SLCO3A1 (Solute carrier organic anion transporter family member 3A1) in Homo sapiens

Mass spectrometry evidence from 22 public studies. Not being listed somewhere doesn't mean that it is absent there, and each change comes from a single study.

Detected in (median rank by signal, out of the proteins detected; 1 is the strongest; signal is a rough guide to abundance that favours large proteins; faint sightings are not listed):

  keratinocytes  no. 2900 of 4300 (1 study)
  Ewing sarcoma cells  no. 3800 of 7300 (1 study)
  iPSC-derived neurons  no. 4500 of 7500 (2 studies, 4300 to 4700)

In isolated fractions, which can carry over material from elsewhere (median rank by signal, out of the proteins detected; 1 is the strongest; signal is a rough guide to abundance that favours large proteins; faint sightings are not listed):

  HaCaT cells, cell surface  no. 240 of 1100 (1 study)
  plasma cells, cell surface  no. 920 of 3500 (1 study)
  neuroblastoma xenograft, plasma membrane  no. 1100 of 4300 (1 study)
  NBL-S cells, plasma membrane  no. 1300 of 4800 (1 study)

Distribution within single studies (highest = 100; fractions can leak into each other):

  upper aerodigestive tract cancer cell lines 100, esophagus cancer cell lines 64, pleura cancer cell lines 55, pancreas cancer cell lines 51, down to large intestine cancer cell lines 8
  HCC1937 cells 100, BT-549 cells 99, HCC70 cells 80, HCC1187 cells 74, down to HCC1954 cells 48
  SUM149PT cells 100, HCC38 cells 70, HCC1143 cells 70, MCF7 cells 58, down to T47D cells 44

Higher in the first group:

  human ASC/TERT1 adipose-derived mesenchymal stem cells carrying an empty vector; osteogenic induction for 14 days vs growth medium (day 0), mock control cells: quantified only in mock day 14 (n=3)
  human Calu-3 lung adenocarcinoma cells; alpha variant SARS-CoV-2 (7 days) vs not infected: 1.3x (n=3)

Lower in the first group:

  proliferative early-passage human IMR90 lung fibroblasts; DMAG-17 (3 days) vs untreated: 1.6x (n=3)
  proliferative early-passage human IMR90 lung fibroblasts; hydrogen peroxide (2 h, lysed 24 h later) vs untreated: 1.9x (n=3)
  small extracellular vesicles from the supernatant of human iPSC-derived astrocytes; TNFα and IL-1β stimulation (14 days) vs unstimulated: 2.5x (n=5)
  human U251 glioblastoma cells under continuous temozolomide treatment; temozolomide for 6 days vs untreated: 2.8x (n=5)

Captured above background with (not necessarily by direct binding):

  streptavidin pull-downs of biotinylated proteins from CD9-knockout human A549 lung epithelial cells; CD9-TurboID vs cytosolic TurboID, 30 min biotin: quantified only in CD9 uninfected 30 min (n=3)
  streptavidin pull-downs of biotinylated proteins from CD9-knockout human A549 lung epithelial cells; CD9-TurboID vs cytosolic TurboID, 60 min biotin: quantified only in CD9 uninfected 60 min (n=3)
  BirA*-FLAG bait BioID streptavidin pull-downs from human Flp-In T-REx 293 cells; Kir2.1 wild-type BioID vs transmembrane control BioID: quantified only in Kir2.1 WT (n=3)
  anti-GFP pull-downs from human MCF-7 cells overexpressing GFP-tagged proteins vs anti-GFP pull-downs from human MCF-7 cells overexpressing GFP; GFP-TSPN6 pull-down vs GFP alone: quantified only in GFP-TSPN6 (n=4)

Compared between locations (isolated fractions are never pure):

  cortical brain tissue of healthy adult humans; isolated cerebral vessels vs bulk cortical tissue: 2.6x higher (n=4)
  extracellular vesicles from conditioned medium of human Jurkat cells; 100,000 g pellet vs 10,000 g pellet: 2.4x higher (n=3)
  human neural stem cells; nucleus vs cytosol: 5.4x lower (n=4)

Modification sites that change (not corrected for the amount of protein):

  S671 phosphorylation (Q9UIG8): human ML-1 cells; 10% serum (10 min) vs untreated: 43x lower (n=4)
  T674 phosphorylation (Q9UIG8): human ML-1 cells; 10% serum (10 min) vs untreated: 20x lower (n=4)
  T674 phosphorylation (Q9UIG8): human U251 glioblastoma cells carrying doxycycline-inducible shRNA; DYRK1A knockdown (doxycycline 72 h) vs same cells without doxycycline: 3.6x lower (n=4)